hisI (Phosphoribosyl-AMP cyclohydrolase) in Zymomonas mobilis [Q9X3W1]

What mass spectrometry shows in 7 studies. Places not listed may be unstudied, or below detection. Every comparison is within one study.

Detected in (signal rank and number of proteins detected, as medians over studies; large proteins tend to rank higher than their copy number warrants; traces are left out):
cultured cells; no. 700 of 1500 (7 studies, 590 to 1000)

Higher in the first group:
cell pellets of Zymomonas mobilis ZM4 expressing Caulobacter crescentus glycosyl hydrolase GH3 | cellobiose-adapted growth vs glucose growth | 1.7× (n=3)
Zymomonas mobilis ZM4 cultures grown anaerobically | 25% hydrolysate vs minimal medium | 2× (n=3)
Zymomonas mobilis ZM4 cultures grown anaerobically | 50% hydrolysate vs minimal medium | 2.4× (n=3)
Zymomonas mobilis ZM4 cultures grown anaerobically | 100% hydrolysate vs minimal medium | 3.3× (n=3)